Title: Uncharacterized protein (TARS), Gallus gallus

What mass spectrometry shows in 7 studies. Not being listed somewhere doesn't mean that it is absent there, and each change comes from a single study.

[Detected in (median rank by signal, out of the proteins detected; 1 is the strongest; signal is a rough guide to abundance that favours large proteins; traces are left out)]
* DT40 cells — no. 620 of 5100 (2 studies, 390 to 850)
* liver — no. 760 of 3300 (2 studies, 630 to 900)
* midbrain — no. 1100 of 5800 (1 study)
* brain — no. 1300 of 6300 (1 study)
* skeletal muscle — no. 620 of 1000 (1 study)
* bursa of Fabricius (Gallus gallus with Reticuloendotheliosis virus) — no. 1600 of 5600 (1 study)